Title: PP_3455, Multidrug efflux RND membrane fusion protein in Pseudomonas putida

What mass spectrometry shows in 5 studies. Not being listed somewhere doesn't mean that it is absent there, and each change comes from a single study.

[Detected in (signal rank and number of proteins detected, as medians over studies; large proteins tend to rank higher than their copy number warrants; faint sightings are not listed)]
cultured cells — #1700 of 2600 (3 studies, 1300 to 2500)

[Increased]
isoprenol vs no isoprenol — Pseudomonas putida KT2440 strain HGL0640 cultured in M9 glucose medium — quantified only in 0640 isoprenol (n=3)
CRISPRi PP_0814+PP_0815+PP_1506 vs control strain — Pseudomonas putida KT2440 CRISPRi strains engineered for isoprenol production — 11-fold (n=3)
50 uM PQQ vs DMSO, start-phase culture — Pseudomonas putida KT2440 cells — 1.5-fold (n=4)

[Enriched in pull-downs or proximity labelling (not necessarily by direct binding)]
PQQ2 probe vs native PQQ — Pseudomonas putida KT2440 cells labeled in situ and enriched on streptavidin — 5.1-fold (n=4)
PQQ4 probe vs native PQQ — Pseudomonas putida KT2440 cells labeled in situ and enriched on streptavidin — 2.6-fold (n=4)